## Thoc3 (THO complex 3), Rattus norvegicus [B5DEY5]

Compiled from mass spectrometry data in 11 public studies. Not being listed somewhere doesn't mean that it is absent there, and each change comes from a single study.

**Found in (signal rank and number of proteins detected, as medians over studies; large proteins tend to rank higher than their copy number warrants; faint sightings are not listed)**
R28 cells; rank 1000 of 4200 (1 study)
thymus; rank 1500 of 3800 (1 study)
heart primordium; rank 2500 of 7200 (1 study)
primitive heart tube; rank 2700 of 7100 (1 study)
INS-1E cells; rank 3300 of 10000 (1 study)
NR8383 cells; rank 2800 of 6000 (1 study)
bone marrow mesenchymal stromal cells; rank 3200 of 7300 (1 study)
testis; rank 2900 of 5600 (1 study)
atrial cardiomyocytes; rank 2700 of 4400 (1 study)
INS-1 cells; rank 3000 of 5000 (1 study)
neurointermediate lobe of pituitary; rank 3900 of 7000 (1 study)
heart; rank 4700 of 6700 (1 study)

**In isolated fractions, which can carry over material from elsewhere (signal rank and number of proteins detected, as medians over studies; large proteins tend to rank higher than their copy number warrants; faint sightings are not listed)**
INS-1E cells, membranes; rank 1900 of 9300 (1 study)

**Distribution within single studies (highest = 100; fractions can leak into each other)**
fractions of INS-1E cells: membranes 100, cytoplasm 54, whole 52, nucleus 47

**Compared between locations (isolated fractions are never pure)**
membrane fraction vs total lysate — Rattus norvegicus INS-1E cells — 1.6x higher (n=3)